acpP Acyl carrier protein in Pseudomonas aeruginosa [A0A0H2ZD34]

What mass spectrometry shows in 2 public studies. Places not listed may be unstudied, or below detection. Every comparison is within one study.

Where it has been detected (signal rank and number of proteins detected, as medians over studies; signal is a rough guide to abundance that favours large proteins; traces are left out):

* pellicle biofilm: #360 of 1800 (1 study)

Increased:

* SsoPox W263I lactonase vs inactive SsoPox 5A8, in Pseudomonas aeruginosa PA14 cultures: 3.5x (n=4)
* SsoPox W263I plus GcL lactonases vs inactive SsoPox 5A8, in Pseudomonas aeruginosa PA14 cultures: 3.8x (n=4)